Phytochrome E (PHYE) in Arabidopsis thaliana

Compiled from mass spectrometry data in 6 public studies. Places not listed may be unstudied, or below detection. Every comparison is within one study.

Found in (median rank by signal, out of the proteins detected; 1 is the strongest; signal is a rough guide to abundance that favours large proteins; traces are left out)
• seed; no. 2700 of 7800 (1 study)
• whole plant; no. 6800 of 10000 (1 study)

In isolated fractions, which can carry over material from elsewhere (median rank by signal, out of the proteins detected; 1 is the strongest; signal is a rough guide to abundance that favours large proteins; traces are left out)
• seed, polysomes; no. 1700 of 6400 (1 study)

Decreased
• imbibed (48 h) vs after-ripened seeds, monosomal fraction — seeds of Arabidopsis thaliana accession Col-0 — 3x (n=3)
• imbibed (48 h) vs after-ripened seeds, monosomal fraction — seeds of Arabidopsis thaliana accession Cvi-0 — 2.5x (n=3)

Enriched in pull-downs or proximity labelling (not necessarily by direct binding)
• sorted phyB photobodies vs pre-sorted nuclear extract — nuclear extract from leaves of Arabidopsis thaliana PHYB-GFP phyB-9 plants — 49x (n=2)
• ACINUSΔRSB-TurboID vs TurboID-YFP control — streptavidin pull-downs from 10-day-old Arabidopsis thaliana seedlings — quantified only in ACINUS ΔRSB-TurboID (n=3)
• AP1 pull-down vs YFP alone — GFP-trap pull-downs from nuclei of Arabidopsis thaliana shoot tissue — 4.7x (n=3)